Title: Hmgn2 (Uncharacterized protein) in Cavia porcellus

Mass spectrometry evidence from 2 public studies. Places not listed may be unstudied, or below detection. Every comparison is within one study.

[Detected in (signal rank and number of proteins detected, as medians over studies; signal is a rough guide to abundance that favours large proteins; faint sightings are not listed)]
* retina: no. 200 of 6600 (1 study)
* choroid: no. 790 of 6700 (1 study)
* sclera: no. 780 of 6100 (1 study)

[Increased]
* aortic constriction plus isoproterenol heart failure vs sham control [left ventricle free wall of guinea pig hearts]: 1.4-fold (n=4)